## Homo sapiens PIEZO1 (Piezo-type mechanosensitive ion channel component 1) (entries 1 to 196 of 392)

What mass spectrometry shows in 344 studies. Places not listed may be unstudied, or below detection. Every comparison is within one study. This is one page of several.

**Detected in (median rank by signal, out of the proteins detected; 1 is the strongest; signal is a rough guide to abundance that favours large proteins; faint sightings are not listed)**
* blood; rank 320 of 3400 (1 study)
* infected red blood cells (Plasmodium falciparum with Homo sapiens); rank 340 of 1900 (1 study)
* hepatic stellate cells; rank 940 of 6400 (1 study)
* valve interstitial cells; rank 1400 of 7600 (1 study)
* JJN-3 cells; rank 1500 of 8400 (1 study)
* NCI-H929 cells; rank 1500 of 8500 (1 study)
* astrocytes; rank 1200 of 5600 (1 study)
* proximal tubular epithelial cells; rank 1400 of 6400 (1 study)
* liver sinusoidal endothelial cells; rank 1400 of 6800 (1 study)
* kidney tubular epithelial cells; rank 1800 of 9200 (1 study)
* MCF7 and T47D cells; rank 1700 of 7400 (1 study)
* astrocytes (Homo sapiens with Severe acute respiratory syndrome coronavirus 2); rank 1500 of 5600 (1 study)
* astrocytes (Homo sapiens with Human immunodeficiency virus 1 with Severe acute respiratory syndrome coronavirus 2); rank 1500 of 5600 (1 study)
* cervical squamous cell carcinoma cells; rank 1700 of 6300 (1 study)
* dermal microvascular endothelial cells; rank 1900 of 6700 (2 studies, 730 to 3100)
* 3D bone model; rank 1400 of 3300 (1 study)
* subcutaneous adipose tissue; rank 1500 of 3900 (1 study)
* KBM-7 cells; rank 2100 of 7500 (1 study)
* placenta barrier model; rank 2000 of 7000 (1 study)
* blood outgrowth endothelial cells; rank 2200 of 8300 (1 study)
* iPSC-derived endothelial cells; rank 2000 of 6700 (1 study)
* dermal lymphatic endothelial cells; rank 1700 of 4600 (1 study)
* ARPE-19 cells; rank 2000 of 6600 (2 studies, 1200 to 2800)
* Hs 578T cells; rank 1900 of 5800 (1 study)
* temporal artery; rank 1700 of 4200 (1 study)
* HFFF2 cells; rank 2200 of 6700 (1 study)
* BT-20 cells; rank 2400 of 8100 (1 study)
* soleus muscle; rank 2000 of 5800 (1 study)
* skin fibroblasts; rank 1800 of 4500 (5 studies, 1700 to 4000)
* LS180 cells; rank 2800 of 11000 (1 study)
* DKFZ-BT40 cells; rank 2000 of 5600 (1 study)
* Kasumi-1 cells; rank 2000 of 5200 (2 studies, 1800 to 2200)
* mesenchymal stem cells; rank 2300 of 6800 (3 studies, 1800 to 3600)
* liver endothelial cells; rank 2500 of 8400 (1 study)
* SaOS-2 cells; rank 2400 of 7000 (1 study)
* endothelial colony forming cells; rank 2600 of 8300 (1 study)
* mesangial cells; rank 2400 of 6800 (1 study)
* MRC-5 cells; rank 2200 of 5900 (1 study)
* cholangiocytes; rank 2500 of 7500 (1 study)
* MRC-5 cells (Homo sapiens with Simian adenovirus Y25 with Severe acute respiratory syndrome coronavirus 2); rank 2300 of 5900 (1 study)
* hTERT RPE-1 cells; rank 2500 of 7100 (3 studies, 1900 to 4100)
* osteoblasts; rank 2500 of 7100 (1 study)
* occipital artery; rank 2000 of 4200 (1 study)
* SCC13 cells; rank 2000 of 4400 (1 study)
* 1BR3-hTERT cells; rank 2700 of 7400 (1 study)
* TIG-3 cells; rank 2500 of 6700 (1 study)
* HFF-1 cells; rank 2600 of 7200 (2 studies, 2400 to 2900)
* kidney endothelial cells; rank 2900 of 8500 (1 study)
* N/TERT-1 keratinocytes; rank 2600 of 6900 (1 study)
* myotubes; rank 2200 of 4800 (1 study)
* SU.86.86 cells; rank 2900 of 7900 (1 study)
* cardiac endothelial cells; rank 2900 of 8400 (1 study)
* lung microvascular endothelial cells; rank 2200 of 4600 (1 study)
* HUVEC-CS cells; rank 2500 of 5900 (1 study)
* HUVEC; rank 2600 of 6500 (5 studies, 1000 to 3600)
* T-REx-293 cells; rank 3100 of 8900 (1 study)
* HFF-1 cells (Homo sapiens with Human betaherpesvirus 5); rank 2300 of 5100 (1 study)
* A-498 cells; rank 2800 of 7400 (1 study)
* heart left ventricle; rank 1700 of 2500 (1 study)
* LM2 cells; rank 2900 of 7400 (1 study)
* gingival fibroblasts (Homo sapiens with Human alphaherpesvirus 1); rank 2400 of 5200 (1 study)
* lung endothelial cells; rank 3100 of 8500 (1 study)
* aortic endothelial cells; rank 2700 of 6100 (2 studies, 2100 to 3300)
* HT-1080 cells; rank 3200 of 8500 (2 studies, 3100 to 3200)
* Tig120 fibroblasts; rank 2000 of 3500 (1 study)
* articular chondrocytes; rank 3000 of 7200 (1 study)
* NCI-H1568 cells; rank 3000 of 7200 (1 study)
* cultured cancer cells; rank 3200 of 8300 (1 study)
* SK-MEL-2 cells; rank 2900 of 6600 (1 study)
* skeletal muscle myotubes; rank 2100 of 3400 (2 studies, 1900 to 2400)
* H460 cells; rank 2900 of 6500 (1 study)
* D283 Med cells; rank 3500 of 9600 (1 study)
* 22Rv1 cells; rank 3100 of 7300 (1 study)
* cultured breast cell line; rank 3100 of 6900 (1 study)
* organotypic epidermis; rank 3000 of 6700 (1 study)
* iPSC-derived astrocytes; rank 3100 of 6800 (4 studies, 990 to 4500)
* bone marrow mesenchymal stromal cells; rank 2600 of 4800 (2 studies, 2100 to 3100)
* dermal fibroblasts; rank 2800 of 5700 (8 studies, middle half 2200 to 3300)
* THP-1 cells; rank 2700 of 5400 (4 studies, 1400 to 4100)
* bone marrow plasma cells; rank 2900 of 5900 (1 study)
* monocyte-derived macrophages; rank 3000 of 6300 (2 studies, 1600 to 4300)
* lung; rank 3200 of 7100 (2 studies, 2300 to 4100)
* MCF-7 cells; rank 3100 of 6900 (15 studies, middle half 2300 to 3800)
* RCC4 cells; rank 3000 of 6300 (1 study)
* A673 cells; rank 3000 of 6300 (1 study)
* SK-MEL-239 cells; rank 2600 of 4700 (1 study)
* brain endothelial cells; rank 3500 of 8500 (1 study)
* cancer-associated fibroblasts; rank 3200 of 6700 (2 studies, 2600 to 3700)
* brain microvascular endothelial cells; rank 2800 of 5300 (3 studies, 2500 to 4300)
* SK-OV-3 cells; rank 2700 of 4900 (2 studies, 2400 to 3000)
* induced hepatocytes; rank 3000 of 5900 (1 study)
* coronary artery smooth muscle cells; rank 2300 of 3600 (2 studies, 2200 to 2500)
* Calu-3 cells; rank 3400 of 7400 (1 study)
* DKFZ-BT66 cells; rank 3000 of 5700 (1 study)
* bone marrow mesenchymal stem cells; rank 3000 of 5500 (2 studies, 2300 to 3700)
* K562 cells; rank 3400 of 7000 (14 studies, middle half 2700 to 4100)
* SUM159PT cells; rank 3000 of 5600 (3 studies, 2800 to 4200)
* U-87 MG cells; rank 3600 of 7900 (2 studies, 3200 to 4000)
* 1321N1 cells; rank 4200 of 11000 (1 study)
* MFM223 and MDA-MB-231 cells; rank 3400 of 6900 (1 study)
* SKM-1 cells; rank 3200 of 6000 (1 study)
* pleura; rank 3100 of 5500 (1 study)
* HCCLM3 cells; rank 3100 of 5800 (1 study)
* bile duct; rank 2800 of 4600 (1 study)
* bronchial epithelial cells (Homo sapiens with Severe acute respiratory syndrome-related coronavirus); rank 3000 of 5400 (1 study)
* LNCaP cells; rank 3200 of 6000 (5 studies, 1200 to 4700)
* PEO1 cells; rank 3300 of 6300 (1 study)
* colorectal cancer organoids; rank 3300 of 6300 (2 studies, 3200 to 3400)
* bronchial epithelial cells; rank 3100 of 5500 (1 study)
* synovial fibroblasts; rank 3300 of 6000 (1 study)
* cultured adipocytes; rank 3300 of 6000 (1 study)
* A549 cells (Homo sapiens with Influenza A virus); rank 3900 of 8600 (1 study)
* MCF10A cells; rank 3600 of 7200 (5 studies, 2500 to 4500)
* foreskin fibroblasts; rank 4000 of 9000 (1 study)
* BLM cells; rank 3700 of 7700 (1 study)
* bronchial epithelial cells (Homo sapiens with Severe acute respiratory syndrome coronavirus 2); rank 3100 of 5400 (1 study)
* BJ-5ta cells; rank 3400 of 6400 (1 study)
* OV231 cells; rank 3700 of 7200 (1 study)
* MIA PaCa-2 cells; rank 3500 of 6500 (4 studies, 2700 to 4500)
* Ewing sarcoma cells; rank 3800 of 7300 (1 study)
* bronchoalveolar lavage fluid; rank 3000 of 4600 (1 study)
* iPSC-derived cardioids; rank 3000 of 4600 (1 study)
* keratinocytes; rank 3000 of 4600 (2 studies, 2800 to 3200)
* THP-1 macrophages; rank 3300 of 5500 (2 studies, 3100 to 3500)
* glioblastoma cells; rank 3800 of 7200 (3 studies, 2200 to 3900)
* U2OS cells; rank 3900 of 7800 (6 studies, 2200 to 5200)
* KG-1a cells; rank 3500 of 6000 (1 study)
* HepG2 cells; rank 4000 of 7800 (5 studies, 2200 to 5400)
* Jurkat cells; rank 4000 of 7700 (3 studies, 3900 to 5200)
* SK-MEL-147 cells; rank 4000 of 8000 (1 study)
* KURAMOCHI cells; rank 3200 of 5100 (1 study)
* ME-1 cells; rank 3500 of 5800 (1 study)
* Calu-3 cells (Homo sapiens with Severe acute respiratory syndrome coronavirus 2); rank 3900 of 7400 (2 studies, 3600 to 4300)
* LS1034 cells; rank 4100 of 7900 (1 study)
* MDA-MB-231 cells; rank 4000 of 7700 (5 studies, 1800 to 6700)
* OE33 cells; rank 3400 of 5500 (1 study)
* MOLM-13 cells; rank 4000 of 7600 (2 studies, 3900 to 4100)
* A375 cells; rank 3900 of 7000 (2 studies, 2300 to 5400)
* UT-7 cells; rank 3500 of 5900 (1 study)
* T47D cells; rank 3500 of 5600 (1 study)
* Huh7 cells; rank 4600 of 9800 (3 studies, 4300 to 4700)
* A549-ACE2 cells (Homo sapiens with Severe acute respiratory syndrome coronavirus 2); rank 3700 of 6300 (1 study)
* PL-21 cells; rank 3500 of 5700 (1 study)
* LPS141 cells; rank 3800 of 6600 (1 study)
* GAMG cells; rank 4000 of 7400 (1 study)
* LM3 cells; rank 3400 of 5300 (1 study)
* fibroblasts; rank 3900 of 7000 (4 studies, 2400 to 4300)
* MDA-MB-468 cells; rank 3800 of 6700 (3 studies, 3600 to 3900)
* prostate cancer cells; rank 4300 of 8400 (2 studies, 4000 to 4500)
* lentoid bodies; rank 4400 of 8700 (1 study)
* HEL92.1.7 cells; rank 3600 of 5800 (1 study)
* HFFF2 cells (Homo sapiens with Human betaherpesvirus 5); rank 3900 of 6800 (1 study)
* bladder cancer cell lines; rank 3300 of 4900 (1 study)
* kidney; rank 3800 of 6400 (1 study)
* A549-ACE2 cells; rank 3800 of 6300 (1 study)
* giant cell tumor of bone cells; rank 4000 of 7000 (1 study)
* fibroblasts (Homo sapiens with Murine respirovirus); rank 4100 of 7300 (1 study)
* HLE-B3 cells; rank 3200 of 4600 (1 study)
* HPNE cells; rank 3300 of 4900 (1 study)
* IMR-90 cells; rank 4100 of 7500 (1 study)
* GSC456 glioblastoma stem cells; rank 4000 of 7000 (1 study)
* OPM-2 cells; rank 4300 of 8100 (1 study)
* blood neutrophils; rank 3400 of 5000 (1 study)
* NCI-H1975 cells; rank 4300 of 7900 (1 study)
* HaCaT cells; rank 4400 of 8400 (3 studies, 3400 to 4600)
* thoracic aorta; rank 4000 of 6800 (1 study)
* WM239A cells; rank 4200 of 7200 (1 study)
* VCaP cells; rank 4200 of 7100 (1 study)
* SET-2 cells; rank 3900 of 5900 (1 study)
* A549 cells (Homo sapiens with Human adenovirus C serotype 5); rank 3800 of 5600 (1 study)
* SK-MEL-28 cells; rank 5200 of 11000 (1 study)
* Caco-2 cells; rank 4000 of 6300 (2 studies, 3500 to 4500)
* gastric cancer cell lines; rank 4400 of 7500 (1 study)
* peripheral blood leukemia cells; rank 3800 of 5800 (1 study)
* HFFF-TERT fibroblasts (Homo sapiens with Human betaherpesvirus 5); rank 4000 of 6200 (1 study)
* EGI-1 cells; rank 3900 of 5800 (1 study)
* PANC-1 cells; rank 4800 of 8600 (1 study)
* HEL cells; rank 3800 of 5500 (1 study)
* metastatic pancreatic ductal adenocarcinoma tumor; rank 4300 of 7000 (1 study)
* pancreatic tumor; rank 4500 of 7600 (1 study)
* HEK293 cells; rank 4600 of 7900 (10 studies, middle half 4200 to 5000)
* MEG-01 cells; rank 4400 of 7300 (2 studies, 4000 to 4900)
* Caco-2 cells (Homo sapiens with Severe acute respiratory syndrome coronavirus 2); rank 4500 of 7400 (1 study)
* EOL-1 cells; rank 4000 of 5900 (1 study)
* iPSC-derived astrocytes (Homo sapiens with JC polyomavirus); rank 4500 of 7600 (1 study)
* PC-3 cells; rank 4500 of 7500 (3 studies, 2600 to 5400)
* ML-2 cells; rank 4000 of 5800 (1 study)
* NALM-6 cells; rank 4800 of 8100 (1 study)
* MM.1S cells; rank 4500 of 7100 (2 studies, 4000 to 4900)
* osteosarcoma cells; rank 4500 of 7100 (1 study)
* Mono-Mac-6 cells; rank 4100 of 6000 (1 study)
* LNCaP AI cells; rank 4400 of 6700 (1 study)
* patient-derived tumoroids; rank 4400 of 6600 (1 study)
* AML cells; rank 4200 of 6000 (1 study)
* iPSC-derived microglia; rank 4400 of 6700 (2 studies, 4400 to 4500)
* A549 cells; rank 4900 of 8200 (4 studies, 4600 to 5700)